**Nos1ap (Carboxyl-terminal PDZ ligand of neuronal nitric oxide synthase protein) in Rattus norvegicus [O54960]**

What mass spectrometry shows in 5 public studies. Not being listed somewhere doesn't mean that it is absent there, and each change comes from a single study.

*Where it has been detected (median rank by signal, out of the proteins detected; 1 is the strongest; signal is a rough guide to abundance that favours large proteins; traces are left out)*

  glomerulus	#1700 of 6200 (1 study)
  kidney tubules	#2800 of 5900 (1 study)
  kidney	#3100 of 7600 (2 studies, 1700 to 4600)

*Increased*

  membrane-enriched fraction of rat L6 myoblast cell line differentiated into myotubes | 1 day of differentiation vs undifferentiated myoblasts | 1.4x (n=3)
  membrane-enriched fraction of rat L6 myoblast cell line differentiated into myotubes | 3 days of differentiation vs undifferentiated myoblasts | 2.1x (n=3)
  membrane-enriched fraction of rat L6 myoblast cell line differentiated into myotubes | 7-day myotubes vs undifferentiated myoblasts | 2.6x (n=3)

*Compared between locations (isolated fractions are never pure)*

  Rattus norvegicus INS-1E cells | nucleus vs total lysate | 5.7x higher (n=3)